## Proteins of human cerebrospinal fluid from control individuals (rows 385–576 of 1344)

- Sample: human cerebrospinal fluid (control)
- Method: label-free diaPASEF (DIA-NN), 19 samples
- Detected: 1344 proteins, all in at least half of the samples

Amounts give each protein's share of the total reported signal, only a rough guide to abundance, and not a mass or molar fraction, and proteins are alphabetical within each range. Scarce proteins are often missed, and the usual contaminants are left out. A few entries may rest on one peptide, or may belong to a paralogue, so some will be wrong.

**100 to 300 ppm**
ABCA2; ADGRL3; AXL; C1QTNF5; C4BPA; CNTFR; COL3A1; CPVL; DBI; DCHS1; DDAH1; DPP7; FCGR3A; FETUB; FSTL1; GALNT15; HEXA; HSPA5; IGHV3-13; IGHV3-64D; IGHV3-7; IGKV1D-33.
IGKV2D-24; LGALS1; LRP1; LTBP4; MASP1; MMRN2; NPY; NRN1; OAF; PCDH9; PODXL2; POLQ; PPIA; PRELP; PTN; RGMB; RPS27A; SEMA4B; SORL1; TGOLN2; TMEM132A; TPP1.
VASN; VCAM1.

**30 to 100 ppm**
ABCC4; ACTA2; ADAM10; ADAMTS4; ADGRB2; AEBP1; ANXA6; APCS; APOB; APOC1; APOL1; APOM; ASAH1; ATP1B1; BCHE; BPNT2; BSG; C1RL; C4orf48; CALB1; CALY; CAMK2A; CANT1.
CCN2; CD248; CD320; CD74; CDH6; CHRDL1; CLEC11A; CNTN4; CNTNAP2; COL4A2; COL6A3; COLEC12; CPN2; CTBS; CTSF; CTSH; CTSZ; CXCL12; CYCS; DLK2; EFCAB14; EFNA1; EIF4G3.
ENO1; ENO2; EPHA7; F10; F9; FBLN7; FBN1; FRRS1L; FRZB; FUCA2; GAA; GALNT2; GALNT7; GDA; GGH; GNAS; GOLIM4; GOLM1; GPC1; GPR37L1; GRIA4; HAVCR2; HEXB.
HLA-A; HLA-C; HS6ST3; HSP90B1; ICAM5; IDS; IGFBP3; IGHV1-45; IGHV3-74; IGKV1-27; IGKV1-39; IGKV1-5; IGKV1-6; IGKV2D-29; IGKV3D-20; IGKV6-21; IGLON5; IGLV3-21; IGLV3-25; IGLV8-61; IL6ST; ITGA7; ITIH3.
KIT; KLKB1; L1CAM; LAMB2; LAMP1; LCP1; LMAN1; MAN1C1; MAN2A1; MEGF9; MFGE8; MIA; MIF; MRC2; MSN; NDRG2; NECTIN1; NID1; NLGN2; NOTCH2; NPPC; NSG1; PCMT1.
PDGFB; PDIA3; PGK1; PI16; PLD4; PRCP; PRDX2; PTPRD; PTPRF; PTPRN; PTPRN2; PZP; RECK; SCRG1; SELL; SGCE; SMOC1; SORCS2; SPINK6; SPINT2; SPOCK2; SPOCK3; SPTA1.
SSC5D; TAGLN; TGFBR3; TNR; TNXB; TPI1; VCAN; WFDC2.